IPO5 – Testis cDNA clone: QtsA-11503, similar to human karyopherin (importin) beta 3 (KPNB3), Macaca fascicularis

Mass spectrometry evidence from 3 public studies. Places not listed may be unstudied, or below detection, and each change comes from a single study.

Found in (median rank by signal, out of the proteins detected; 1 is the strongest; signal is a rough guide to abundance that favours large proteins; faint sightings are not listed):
- cerebral cortex — #560 of 5300 (1 study)
- spinal cord — #730 of 5200 (1 study)
- liver — #1600 of 4300 (1 study)

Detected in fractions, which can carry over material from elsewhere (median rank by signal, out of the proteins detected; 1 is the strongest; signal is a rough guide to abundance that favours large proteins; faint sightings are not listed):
- cerebral cortex, synaptosomes — #2100 of 7900 (1 study)